Title: Mus musculus Apolipoprotein N (Apon)

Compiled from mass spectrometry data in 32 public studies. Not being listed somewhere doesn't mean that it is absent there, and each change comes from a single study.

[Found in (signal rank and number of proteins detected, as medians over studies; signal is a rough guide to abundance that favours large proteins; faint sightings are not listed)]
blood serum | #150 of 660 (2 studies, 130 to 170)
blood plasma | #160 of 390 (8 studies, middle half 95 to 200)
efferent mesenteric lymph | #220 of 350 (1 study)
blood plasma (Mus musculus with Candida albicans) | #260 of 450 (1 study)
afferent mesenteric lymph | #230 of 330 (1 study)
cerebrospinal fluid | #580 of 1900 (4 studies, 390 to 710)
bloodstream-form parasites (Trypanosoma brucei brucei with Mus musculus) | #1200 of 5300 (1 study)
synovial fluid | #760 of 2000 (1 study)
kidney glomerulus | #2700 of 8800 (1 study)
gonadal white adipocytes | #3000 of 7600 (1 study)
brain | #4100 of 8300 (1 study)
liver | #4100 of 6400 (11 studies, middle half 3100 to 4600)
kidney | #6100 of 11000 (1 study)

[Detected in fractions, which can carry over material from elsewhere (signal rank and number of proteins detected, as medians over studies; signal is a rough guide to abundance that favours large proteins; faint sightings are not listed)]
blood serum, LDL | #48 of 400 (1 study)
blood serum, VLDL | #96 of 960 (1 study)
blood serum, HDL | #97 of 610 (1 study)
blood serum, chylomicrons | #73 of 320 (1 study)

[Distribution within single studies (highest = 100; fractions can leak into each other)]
liver 100, kidney 65, brain 29

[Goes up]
high-fat diet vs chow diet, both without exercise [blood plasma of male C57BL/6J mice]: 1.8x (n=11)
Candida albicans infection vs naive, in TCRα-deficient mice [blood plasma of TCRα-deficient mice]: 2.2x (n=6)
yeast infection (72 h) vs naive, in TCRα-knockout mice [blood plasma of 8-week-old TCRα-knockout mice]: 2.2x (n=6)
5 days after Trypanosoma brucei brucei infection vs before infection, in haptoglobin-knockout mice [blood plasma of haptoglobin-knockout mice]: 3.7x (n=4)
cerulein-induced acute pancreatitis vs sham [pancreas of mice]: 2x (n=6)

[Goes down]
medium from Atg7 knockout adipocytes vs medium from wild type adipocytes, both on high-fat diet [medium conditioned for 24 h by gonadal white adipose tissue adipocytes from high-fat-diet-fed mice]: 2.3x (n=4)
HCC recurrence vs no recurrence [distant normal liver tissue of mice with hepatocellular carcinoma]: 1.6x (n=7)
Ndufs4 knockout vs non-targeting control [allograft tumors of mouse melanoma cells grown in C57BL/6 mice]: 2.1x (n=4)

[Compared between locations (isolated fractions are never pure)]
liver vs brain [Mus musculus]: 3.4x higher (n=2)